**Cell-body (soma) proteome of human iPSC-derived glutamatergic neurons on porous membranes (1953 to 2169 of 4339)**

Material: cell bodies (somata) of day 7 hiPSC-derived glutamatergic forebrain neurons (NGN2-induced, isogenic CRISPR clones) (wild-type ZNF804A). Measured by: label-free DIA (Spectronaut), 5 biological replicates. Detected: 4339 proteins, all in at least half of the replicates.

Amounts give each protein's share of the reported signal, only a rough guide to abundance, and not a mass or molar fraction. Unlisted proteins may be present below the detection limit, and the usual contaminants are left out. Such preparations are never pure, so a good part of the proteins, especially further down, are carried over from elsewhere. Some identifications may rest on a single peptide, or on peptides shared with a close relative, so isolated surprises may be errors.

1953. RINT1 RAD50-interacting protein 1 [Q6NUQ1]  72 ppm, seen in 3 of 5, usual location: cytoplasm and endoplasmic reticulum
1954. GTF2F2 General transcription factor IIF subunit 2 [P13984]  72 ppm, usual location: nucleus
1955. MRPL39 Large ribosomal subunit protein mL39 [Q9NYK5]  72 ppm, usual location: mitochondrion
1956. CLUH Clustered mitochondria protein homolog [A0A494C0R8]  72 ppm
1957. GALNT16 Polypeptide N-acetylgalactosaminyltransferase 16 [Q8N428]  72 ppm, usual location: Golgi
1958. ARMC1 Armadillo repeat-containing protein 1 [Q9NVT9]  72 ppm, usual location: cytoplasm and mitochondrion
1959. JAM3 Junctional adhesion molecule C [Q9BX67]  72 ppm, usual location: cell membrane and cell junction
1960. UBE2L3 Ubiquitin-conjugating enzyme E2 L3 [P68036]  72 ppm, usual location: nucleus and cytoplasm
1961. VAV3 Guanine nucleotide exchange factor VAV3 [Q9UKW4]  72 ppm, seen in 4 of 5
1962. NDUFAF3 NADH dehydrogenase [ubiquinone] 1 alpha subcomplex assembly factor 3 [Q9BU61]  72 ppm, usual location: nucleus and mitochondrion
1963. ATRX Transcriptional regulator ATRX [P46100]  72 ppm, usual location: nucleus and chromosome
1964. MRPL1 Large ribosomal subunit protein uL1m [Q9BYD6]  72 ppm, usual location: mitochondrion
1965. ARPC1B Actin-related protein 2/3 complex subunit 1B [O15143]  72 ppm, usual location: cytoplasm and cytoskeleton
1966. KTN1 Kinectin [Q86UP2]  72 ppm, usual location: endoplasmic reticulum
1967. MTMR9 Myotubularin-related protein 9 [Q96QG7]  72 ppm, usual location: cytoplasm and cell projection
1968. RAB2B Ras-related protein Rab-2B [Q8WUD1]  72 ppm, usual location: cell membrane and endoplasmic reticulum
1969. STRN3 Striatin-3 [Q13033]  72 ppm, usual location: cytoplasm and membrane
1970. NIPSNAP3A Protein NipSnap homolog 3A [Q9UFN0]  71 ppm, usual location: cytoplasm and cytosol
1971. MCM4 DNA replication licensing factor MCM4 [P33991]  71 ppm, usual location: nucleus and chromosome
1972. PDPR Pyruvate dehydrogenase phosphatase regulatory subunit, mitochondrial [Q8NCN5]  71 ppm, usual location: mitochondrion
1973. KHDRBS2 KH domain-containing, RNA-binding, signal transduction-associated protein 2 [Q5VWX1]  71 ppm, usual location: nucleus
1974. NDUFA9 NADH dehydrogenase [ubiquinone] 1 alpha subcomplex subunit 9, mitochondrial [Q16795]  71 ppm, usual location: mitochondrion
1975. CLNS1A Methylosome subunit pICln [P54105]  71 ppm, seen in 4 of 5, usual location: cytoplasm and cytosol
1976. MMS19 MMS19 nucleotide excision repair protein homolog [Q96T76]  71 ppm, usual location: nucleus and cytoplasm
1977. TOR1AIP1 Torsin-1A-interacting protein 1 [J3KN66]  71 ppm
1978. RAB39A Ras-related protein Rab-39A [Q14964]  71 ppm, usual location: cell membrane and cytoplasmic vesicle
1979. PREX1 Phosphatidylinositol 3,4,5-trisphosphate-dependent Rac exchanger 1 protein [Q8TCU6]  71 ppm, usual location: cytoplasm and cytosol
1980. AKAP1 A-kinase anchor protein 1, mitochondrial [Q92667]  71 ppm, usual location: mitochondrion
1981. SUPT6H Transcription elongation factor SPT6 [Q7KZ85]  71 ppm, usual location: nucleus
1982. RPL30 Large ribosomal subunit protein eL30 [P62888]  71 ppm, usual location: cytoplasm
1983. SH3GLB2 Endophilin-B2 [Q9NR46]  71 ppm, usual location: cytoplasm
1984. MCM7 DNA replication licensing factor MCM7 [P33993]  71 ppm, usual location: nucleus and chromosome
1985. NUP35 Nucleoporin NUP35 [Q8NFH5]  71 ppm, usual location: nucleus and nuclear pore complex
1986. AQR RNA helicase aquarius [O60306]  71 ppm, usual location: nucleus and nucleoplasm
1987. LSM2 U6 snRNA-associated Sm-like protein LSm2 [Q9Y333]  71 ppm, usual location: nucleus
1988. CUL4B Cullin-4B [Q13620]  70 ppm, usual location: cytoplasm and nucleus
1989. GDPD1 Lysophospholipase D GDPD1 [Q8N9F7]  70 ppm, usual location: cytoplasm and membrane
1990. MAP2K1 Dual specificity mitogen-activated protein kinase kinase 1 [Q02750]  70 ppm, usual location: cytoplasm and cytoskeleton
1991. NEU1 Sialidase-1 [Q99519]  70 ppm, usual location: lysosome and cell membrane
1992. OCRL Inositol polyphosphate 5-phosphatase OCRL [Q01968]  70 ppm, usual location: cytoplasmic vesicle and phagosome membrane
1993. SIN3A Paired amphipathic helix protein Sin3a [Q96ST3]  70 ppm, usual location: nucleus and nucleolus
1994. SYT4 Synaptotagmin-4 [Q9H2B2]  70 ppm, usual location: cytoplasmic vesicle and secretory vesicle
1995. DDI2 Protein DDI1 homolog 2 [Q5TDH0]  70 ppm, usual location: cytoplasm and cytosol
1996. GTF2F1 General transcription factor IIF subunit 1 [P35269]  70 ppm, usual location: nucleus
1997. MYO6 Unconventional myosin-VI [A0A0A0MRM8]  70 ppm
1998. ARSB Arylsulfatase B [P15848]  70 ppm, usual location: lysosome and cell surface
1999. ZC3HC1 Zinc finger C3HC-type protein 1 [Q86WB0]  70 ppm, usual location: nucleus
2000. NDUFA2 NADH dehydrogenase [ubiquinone] 1 alpha subcomplex subunit 2 [O43678]  70 ppm, usual location: mitochondrion
2001. MPRIP Myosin phosphatase Rho-interacting protein [A0A494BZV2]  70 ppm
2002. RAD21 Double-strand-break repair protein rad21 homolog [O60216]  70 ppm, usual location: nucleus and chromosome
2003. ADK Adenosine kinase [P55263]  70 ppm, usual location: nucleus and cytoplasm
2004. SNX33 Sorting nexin-33 [Q8WV41]  70 ppm, seen in 4 of 5, usual location: cytoplasm and cytosol
2005. CLCN6 H(+)/Cl(-) exchange transporter 6 [P51797]  69 ppm, usual location: late endosome membrane
2006. GCDH Glutaryl-CoA dehydrogenase, mitochondrial [Q92947]  69 ppm, usual location: mitochondrion
2007. PTPN11 Tyrosine-protein phosphatase non-receptor type 11 [Q06124]  69 ppm, seen in 4 of 5, usual location: cytoplasm and nucleus
2008. IDH3B Isocitrate dehydrogenase [NAD] subunit beta, mitochondrial [O43837]  69 ppm, usual location: mitochondrion
2009. CDV3 Protein CDV3 homolog [Q9UKY7]  69 ppm, usual location: cytoplasm
2010. MRPL18 Large ribosomal subunit protein uL18m [Q9H0U6]  69 ppm, usual location: mitochondrion
2011. CCNK Cyclin-K [O75909]  69 ppm, usual location: nucleus
2012. CDC42BPB Serine/threonine-protein kinase MRCK beta [Q9Y5S2]  69 ppm, usual location: cytoplasm and cell membrane
2013. MSMO1 Methylsterol monooxygenase 1 [Q15800]  69 ppm, usual location: endoplasmic reticulum
2014. DHX30 ATP-dependent RNA helicase DHX30 [Q7L2E3]  69 ppm, usual location: cytoplasm and mitochondrion
2015. PDK1 [Pyruvate dehydrogenase (acetyl-transferring)] kinase isozyme 1, mitochondrial [Q15118]  69 ppm, usual location: mitochondrion
2016. AKT1 RAC-alpha serine/threonine-protein kinase [P31749]  69 ppm, usual location: cytoplasm and nucleus
2017. CTDP1 RNA polymerase II subunit A C-terminal domain phosphatase [Q9Y5B0]  69 ppm, usual location: nucleus and cytoplasm
2018. CSK Tyrosine-protein kinase CSK [P41240]  69 ppm, usual location: cytoplasm and cell membrane
2019. STX8 Syntaxin-8 [Q9UNK0]  69 ppm, usual location: membrane
2020. COMMD3-BMI1 COMMD3-BMI1 readthrough [R4GMX3]  69 ppm
2021. MDN1 Midasin [Q9NU22]  69 ppm, usual location: nucleus and nucleolus
2022. GTPBP1 GTP-binding protein 1 [O00178]  68 ppm, usual location: cytoplasm
2023. HEXA Beta-hexosaminidase subunit alpha [P06865]  68 ppm, usual location: lysosome
2024. MRPS10 Small ribosomal subunit protein uS10m [P82664]  68 ppm, usual location: mitochondrion
2025. GOLGA3 Golgin subfamily A member 3 [Q08378]  68 ppm, usual location: cytoplasm and Golgi
2026. DGUOK Deoxyguanosine kinase, mitochondrial [Q16854]  68 ppm, seen in 4 of 5, usual location: mitochondrion
2027. RBM6 RNA-binding protein 6 [P78332]  68 ppm, usual location: nucleus
2028. GPR107 Protein GPR107 [Q5VW38]  68 ppm, usual location: cell membrane and Golgi
2029. NELFA Negative elongation factor A [Q9H3P2]  68 ppm, usual location: nucleus
2030. ASIC1 Acid-sensing ion channel 1 [P78348]  68 ppm, usual location: cell membrane and postsynaptic cell membrane
2031. CPPED1 Serine/threonine-protein phosphatase CPPED1 [Q9BRF8]  68 ppm, usual location: cytoplasm
2032. NUDCD1 NudC domain-containing protein 1 [Q96RS6]  68 ppm, usual location: cytoplasm and nucleus
2033. POLDIP2 Polymerase delta-interacting protein 2 [Q9Y2S7]  68 ppm, usual location: mitochondrion and nucleus
2034. FNBP1L Formin-binding protein 1-like [Q5T0N5]  68 ppm, usual location: cytoplasm and cytoskeleton
2035. GTF3C4 General transcription factor 3C polypeptide 4 [Q9UKN8]  68 ppm, usual location: nucleus
2036. MAN2B1 Lysosomal alpha-mannosidase [O00754]  68 ppm, usual location: lysosome
2037. TXNDC9 Thioredoxin domain-containing protein 9 [O14530]  68 ppm, usual location: cytoplasm and nucleus
2038. FAF1 FAS-associated factor 1 [Q9UNN5]  68 ppm, usual location: nucleus
2039. PRKAA1 5'-AMP-activated protein kinase catalytic subunit alpha-1 [Q13131]  68 ppm, seen in 4 of 5, usual location: cytoplasm and nucleus
2040. GNB2 Guanine nucleotide-binding protein G(I)/G(S)/G(T) subunit beta-2 [P62879]  68 ppm, usual location: cytoplasm and perinuclear region
2041. CYB5A Cytochrome b5 [P00167]  68 ppm, usual location: endoplasmic reticulum and microsome membrane
2042. NEO1 Neogenin [Q92859]  67 ppm, usual location: cell membrane
2043. PPCS Phosphopantothenate--cysteine ligase [Q9HAB8]  67 ppm, seen in 4 of 5
2044. MORC2 ATPase MORC2 [Q9Y6X9]  67 ppm, usual location: nucleus and cytoplasm
2045. DENND2A DENN domain-containing protein 2A [Q9ULE3]  67 ppm, seen in 4 of 5, usual location: cytoplasm and cytoskeleton
2046. NUP62 Nuclear pore glycoprotein p62 [P37198]  67 ppm, usual location: nucleus and nuclear pore complex
2047. GGA1 ADP-ribosylation factor-binding protein GGA1 [Q9UJY5]  67 ppm, usual location: Golgi and endosome membrane
2048. ATP8A2 Phospholipid-transporting ATPase IB [Q9NTI2]  67 ppm, usual location: membrane and Golgi
2049. NRDC Nardilysin [O43847]  67 ppm, usual location: mitochondrion and cell projection
2050. RALBP1 RalA-binding protein 1 [Q15311]  67 ppm, usual location: cell membrane and cytoplasm
2051. SLC36A1 Proton-coupled amino acid transporter 1 [Q7Z2H8]  67 ppm, usual location: cell membrane and apical cell membrane
2052. POGLUT2 Protein O-glucosyltransferase 2 [Q6UW63]  67 ppm, usual location: endoplasmic reticulum
2053. PHF21A PHD finger protein 21A [Q96BD5]  66 ppm, usual location: nucleus
2054. PPP2R5B Serine/threonine-protein phosphatase 2A 56 kDa regulatory subunit beta isoform [Q15173]  66 ppm, usual location: cytoplasm
2055. RBM22 Pre-mRNA-splicing factor RBM22 [Q9NW64]  66 ppm, usual location: nucleus and cytoplasm
2056. YTHDC1 YTH domain-containing protein 1 [Q96MU7]  66 ppm, seen in 4 of 5, usual location: nucleus
2057. TRAPPC4 Trafficking protein particle complex subunit 4 [Q9Y296]  66 ppm, usual location: postsynaptic cell membrane and Golgi
2058. NXN Nucleoredoxin [Q6DKJ4]  66 ppm, usual location: cytoplasm and cytosol
2059. EIPR1 EARP and GARP complex-interacting protein 1 [Q53HC9]  66 ppm, usual location: Golgi
2060. MRPL11 Large ribosomal subunit protein uL11m [Q9Y3B7]  66 ppm, usual location: mitochondrion
2061. SH3BGRL Adapter SH3BGRL [O75368]  66 ppm, usual location: cytoplasm and cytosol
2062. GLE1 mRNA export factor GLE1 [Q53GS7]  66 ppm, seen in 4 of 5, usual location: nucleus and cytoplasm
2063. AIP AH receptor-interacting protein [O00170]  66 ppm, usual location: cytoplasm
2064. CISD2 CDGSH iron-sulfur domain-containing protein 2 [Q8N5K1]  66 ppm, usual location: endoplasmic reticulum and mitochondrion
2065. DNAJC11 DnaJ homolog subfamily C member 11 [Q9NVH1]  66 ppm, usual location: mitochondrion
2066. AFDN Afadin [Q5TIG5]  66 ppm
2067. TESMIN Tesmin [Q9Y4I5]  66 ppm, seen in 4 of 5, usual location: cytoplasm and nucleus
2068. COPS8 COP9 signalosome complex subunit 8 [Q99627]  66 ppm, usual location: cytoplasm and nucleus
2069. EIF3M Eukaryotic translation initiation factor 3 subunit M [Q7L2H7]  66 ppm, usual location: cytoplasm
2070. SHF SH2 domain-containing adapter protein F [H0YLW6]  65 ppm
2071. FGD4 FYVE, RhoGEF and PH domain-containing protein 4 [Q96M96]  65 ppm, usual location: cytoplasm and cytoskeleton
2072. DOCK7 Dedicator of cytokinesis protein 7 [Q96N67]  65 ppm, usual location: cell projection and axon
2073. FBXO22 F-box only protein 22 [Q8NEZ5]  65 ppm, seen in 4 of 5, usual location: cytoplasm and nucleus
2074. VPS53 Vacuolar protein sorting-associated protein 53 homolog [Q5VIR6]  65 ppm, usual location: Golgi and endosome membrane
2075. OSTF1 Osteoclast-stimulating factor 1 [Q92882]  65 ppm, usual location: cytoplasm
2076. VPS25 Vacuolar protein-sorting-associated protein 25 [Q9BRG1]  65 ppm, usual location: cytoplasm and endosome membrane
2077. WTAP Pre-mRNA-splicing regulator WTAP [Q15007]  65 ppm, usual location: nucleus and nucleoplasm
2078. YIF1B Protein YIF1B [Q5BJH7]  65 ppm, usual location: endoplasmic reticulum and Golgi
2079. SYN1 Synapsin-1 [P17600]  65 ppm, usual location: synapse and Golgi
2080. AGPS Alkyldihydroxyacetonephosphate synthase, peroxisomal [O00116]  65 ppm, usual location: peroxisome
2081. DDRGK1 DDRGK domain-containing protein 1 [Q96HY6]  65 ppm, usual location: endoplasmic reticulum
2082. NEDD8-MDP1 NEDD8-MDP1 readthrough [E9PL57]  65 ppm, seen in 4 of 5
2083. ARHGAP40/HS3ST6/HS3ST3B1/… Rho GTPase-activating protein 40 [Q5TG30]  65 ppm
2084. RNPEP Aminopeptidase B [Q9H4A4]  65 ppm, usual location: secreted
2085. SCML2 Sex comb on midleg-like protein 2 [Q9UQR0]  64 ppm, usual location: nucleus
2086. MTX2 Metaxin-2 [O75431]  64 ppm, usual location: mitochondrion
2087. PPIL3 Peptidyl-prolyl cis-trans isomerase-like 3 [Q9H2H8]  64 ppm
2088. IPO4 Importin-4 [Q8TEX9]  64 ppm, usual location: cytoplasm and nucleus
2089. ALDH1B1 Aldehyde dehydrogenase X, mitochondrial [P30837]  64 ppm, usual location: mitochondrion
2090. THOC3 THO complex subunit 3 [Q96J01]  64 ppm, usual location: nucleus
2091. FLYWCH2 FLYWCH family member 2 [Q96CP2]  64 ppm
2092. PPP4C Serine/threonine-protein phosphatase 4 catalytic subunit [P60510]  64 ppm, usual location: cytoplasm and nucleus
2093. AP3S1 AP-3 complex subunit sigma-1 [Q92572]  64 ppm, usual location: Golgi and cytoplasmic vesicle membrane
2094. RNF214 RING finger protein 214 [Q8ND24]  64 ppm
2095. ITFG1 T-cell immunomodulatory protein [Q8TB96]  64 ppm, usual location: secreted and membrane
2096. SNRPB2 U2 small nuclear ribonucleoprotein B'' [P08579]  64 ppm, seen in 4 of 5, usual location: nucleus
2097. SDF4 45 kDa calcium-binding protein [Q9BRK5]  64 ppm, usual location: Golgi and cytoplasm
2098. ACAD8 Isobutyryl-CoA dehydrogenase, mitochondrial [Q9UKU7]  64 ppm, usual location: mitochondrion
2099. SLK STE20-like serine/threonine-protein kinase [Q9H2G2]  64 ppm, usual location: cytoplasm
2100. ADO 2-aminoethanethiol dioxygenase [Q96SZ5]  63 ppm
2101. SRP72 Signal recognition particle subunit SRP72 [O76094]  63 ppm, usual location: cytoplasm and endoplasmic reticulum
2102. RPP30 Ribonuclease P protein subunit p30 [P78346]  63 ppm, usual location: nucleus and nucleolus
2103. PHRF1 PHD and RING finger domain-containing protein 1 [Q9P1Y6]  63 ppm
2104. TAGLN2 Transgelin-2 [P37802]  63 ppm
2105. LARP4B La-related protein 4B [A0A8I5KVU2]  63 ppm
2106. HDHD5 Haloacid dehalogenase-like hydrolase domain-containing 5 [Q9BXW7]  63 ppm
2107. IFT27 Intraflagellar transport protein 27 homolog [Q9BW83]  63 ppm, usual location: cell projection and cilium
2108. LRRN1 Leucine-rich repeat neuronal protein 1 [Q6UXK5]  63 ppm, usual location: membrane
2109. PPP5C Serine/threonine-protein phosphatase 5 [P53041]  63 ppm, usual location: nucleus and cytoplasm
2110. TMX3 Protein disulfide-isomerase TMX3 [Q96JJ7]  63 ppm, usual location: endoplasmic reticulum
2111. EPHB2 Ephrin type-B receptor 2 [P29323]  63 ppm, usual location: cell membrane and cell projection
2112. RRAS2 Ras-related protein R-Ras2 [P62070]  63 ppm, usual location: cell membrane and Golgi
2113. ULK3 Serine/threonine-protein kinase ULK3 [Q6PHR2]  63 ppm, seen in 3 of 5, usual location: cytoplasm
2114. EXOC1 Exocyst complex component 1 [Q9NV70]  63 ppm, usual location: midbody and midbody ring
2115. MAD1L1 Mitotic spindle assembly checkpoint protein MAD1 [Q9Y6D9]  63 ppm, usual location: nucleus and chromosome
2116. WIPI1 WD repeat domain phosphoinositide-interacting protein 1 [Q5MNZ9]  63 ppm, usual location: Golgi and endosome
2117. COX17 Cytochrome c oxidase copper chaperone [Q14061]  63 ppm, usual location: mitochondrion and cytoplasm
2118. PRKCI Protein kinase C iota type [P41743]  63 ppm, usual location: cytoplasm and membrane
2119. IGBP1 Immunoglobulin-binding protein 1 [P78318]  63 ppm, usual location: cytoplasm
2120. GGCT Gamma-glutamylcyclotransferase [O75223]  62 ppm
2121. AKAP6 A-kinase anchor protein 6 [Q13023]  62 ppm, usual location: sarcoplasmic reticulum and nucleus
2122. TUSC3 Dolichyl-diphosphooligosaccharide--protein glycosyltransferase subunit TUSC3 [Q13454]  62 ppm, usual location: endoplasmic reticulum
2123. PFKP ATP-dependent 6-phosphofructokinase, platelet type [Q01813]  62 ppm, usual location: cytoplasm
2124. TRAPPC3 Trafficking protein particle complex subunit 3 [O43617]  62 ppm, usual location: Golgi and endoplasmic reticulum
2125. SNX9 Sorting nexin-9 [Q9Y5X1]  62 ppm, usual location: cytoplasmic vesicle membrane and cell membrane
2126. COX7A2L Cytochrome c oxidase subunit 7A2-like, mitochondrial [O14548]  62 ppm, usual location: mitochondrion
2127. SEH1L Nucleoporin SEH1 [Q96EE3]  62 ppm, usual location: chromosome and centromere
2128. CSNK2B Casein kinase II subunit beta [P67870]  62 ppm, usual location: nucleus
2129. GPSM1 G-protein-signaling modulator 1 [Q86YR5]  62 ppm, usual location: cytoplasm and cytosol
2130. CCDC6 Coiled-coil domain-containing protein 6 [Q16204]  62 ppm, usual location: cytoplasm and cytoskeleton
2131. ETHE1 Persulfide dioxygenase ETHE1, mitochondrial [O95571]  62 ppm, usual location: cytoplasm and nucleus
2132. PRKAR2B cAMP-dependent protein kinase type II-beta regulatory subunit [P31323]  62 ppm, usual location: cytoplasm and cell membrane
2133. LUC7L Putative RNA-binding protein Luc7-like 1 [Q9NQ29]  62 ppm
2134. CYTH2 Cytohesin-2 [Q99418]  62 ppm, usual location: cell membrane and cytoplasm
2135. POLR2C DNA-directed RNA polymerase II subunit RPB3 [P19387]  62 ppm, usual location: nucleus
2136. DENR Density-regulated protein [O43583]  62 ppm, usual location: cytoplasm
2137. SCO1 Protein SCO1 homolog, mitochondrial [O75880]  62 ppm, usual location: mitochondrion
2138. CNIH4 Protein cornichon homolog 4 [Q9P003]  62 ppm, usual location: membrane and endoplasmic reticulum
2139. CARS2 Probable cysteine--tRNA ligase, mitochondrial [Q9HA77]  62 ppm, usual location: mitochondrion
2140. NFYC Nuclear transcription factor Y subunit gamma [Q13952]  62 ppm, usual location: nucleus
2141. BCL2L13 Bcl-2-like protein 13 [Q9BXK5]  62 ppm, usual location: mitochondrion and nucleus
2142. GSTM2 Glutathione S-transferase Mu 2 [P28161]  62 ppm, usual location: cytoplasm
2143. SEC62 Translocation protein SEC62 [Q99442]  61 ppm, seen in 4 of 5, usual location: endoplasmic reticulum
2144. AP1G2 AP-1 complex subunit gamma-like 2 [O75843]  61 ppm, usual location: Golgi and cytoplasmic vesicle membrane
2145. POLDIP3 Polymerase delta-interacting protein 3 [Q9BY77]  61 ppm, usual location: nucleus and cytoplasm
2146. CTR9 RNA polymerase-associated protein CTR9 homolog [Q6PD62]  61 ppm, usual location: nucleus
2147. MTCL3 Microtubule cross-linking factor 3 [Q5TF21]  61 ppm, usual location: membrane
2148. CHID1 Chitinase domain-containing protein 1 [Q9BWS9]  61 ppm, usual location: secreted and lysosome
2149. ARL1 ADP-ribosylation factor-like protein 1 [P40616]  61 ppm, usual location: Golgi and membrane
2150. EPDR1 Mammalian ependymin-related protein 1 [Q9UM22]  61 ppm, usual location: lysosome and secreted
2151. RRP9 U3 small nucleolar RNA-interacting protein 2 [O43818]  61 ppm, usual location: nucleus and nucleolus
2152. FERMT2 Fermitin family homolog 2 [Q96AC1]  61 ppm, usual location: cytoplasm and cell cortex
2153. WIPI2 WD repeat domain phosphoinositide-interacting protein 2 [Q9Y4P8]  61 ppm, usual location: preautophagosomal structure membrane
2154. TSG101 Tumor susceptibility gene 101 protein [Q99816]  61 ppm, usual location: cytoplasm and early endosome membrane
2155. ZC3H13 Zinc finger CCCH domain-containing protein 13 [Q5T200]  61 ppm, usual location: nucleus and nucleoplasm
2156. OXA1L Mitochondrial inner membrane protein OXA1L [Q15070]  61 ppm, usual location: mitochondrion
2157. NME7 Nucleoside diphosphate kinase homolog 7 [Q9Y5B8]  61 ppm, usual location: cytoplasm and cytoskeleton
2158. DPM1 Dolichol-phosphate mannosyltransferase subunit 1 [O60762]  61 ppm, usual location: endoplasmic reticulum
2159. WDR12 Ribosome biogenesis protein WDR12 [Q9GZL7]  61 ppm, usual location: nucleus and nucleolus
2160. KPNA6 Importin subunit alpha-7 [O60684]  61 ppm
2161. CAPNS1 Calpain small subunit 1 [P04632]  60 ppm, usual location: cytoplasm and cell membrane
2162. GSK3A Glycogen synthase kinase-3 alpha [P49840]  60 ppm
2163. SLAIN2 SLAIN motif-containing protein 2 [Q9P270]  60 ppm, usual location: cytoplasm and cytoskeleton
2164. VPS16 Vacuolar protein sorting-associated protein 16 homolog [Q9H269]  60 ppm, usual location: late endosome membrane and lysosome
2165. CAPN5 Calpain-5 [O15484]  60 ppm
2166. NMT1 Glycylpeptide N-tetradecanoyltransferase 1 [P30419]  60 ppm, usual location: cytoplasm and cytosol
2167. PFKL ATP-dependent 6-phosphofructokinase, liver type [P17858]  60 ppm, usual location: cytoplasm
2168. RPL18A Large ribosomal subunit protein eL20 [Q02543]  60 ppm, usual location: cytoplasm
2169. PDXDC1 Pyridoxal-dependent decarboxylase domain-containing protein 1 [Q6P996]  60 ppm